Macaca mulatta PLTP, Phospholipid transfer protein [F6RAY8]

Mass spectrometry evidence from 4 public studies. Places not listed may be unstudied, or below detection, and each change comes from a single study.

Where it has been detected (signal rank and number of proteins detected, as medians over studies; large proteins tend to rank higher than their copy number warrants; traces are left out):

cerebrospinal fluid; no. 57 of 750 (1 study)
seminal plasma; no. 230 of 1600 (1 study)

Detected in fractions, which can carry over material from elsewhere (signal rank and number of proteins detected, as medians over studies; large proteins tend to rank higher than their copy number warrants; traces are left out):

amniotic fluid, depleted of abundant proteins; no. 210 of 1300 (1 study)

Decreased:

albumin-depleted amniotic fluid from pregnant rhesus macaques; gestation day 110 vs day 85: 1.8x (n=7)
albumin-depleted amniotic fluid from pregnant rhesus macaques; gestation day 135 vs day 85: 2.2x (n=7)
extracellular vesicles from culture medium of 3D syncytiotrophoblasts differentiated from rhesus macaque trophoblast stem cells; Zika virus exposure vs mock infection: 2.9x (n=4)